**ndua-1, NADH dehydrogenase [ubiquinone] 1 alpha subcomplex subunit 1 in Caenorhabditis elegans**

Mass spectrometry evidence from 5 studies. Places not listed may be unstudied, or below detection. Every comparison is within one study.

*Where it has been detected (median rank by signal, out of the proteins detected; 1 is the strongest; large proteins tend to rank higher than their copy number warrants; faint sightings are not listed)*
  whole organism: no. 1100 of 5200 (2 studies, 560 to 1600)
  whole animal: no. 1300 of 4700 (2 studies, 1100 to 1500)

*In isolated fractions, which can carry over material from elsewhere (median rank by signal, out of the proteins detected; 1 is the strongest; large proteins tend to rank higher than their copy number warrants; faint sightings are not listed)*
  whole animal, polysomes: no. 510 of 2900 (1 study)

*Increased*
  insoluble protein aggregates from Caenorhabditis elegans; day 6 vs day 0, wild type: quantified only in wt D6 (n=3)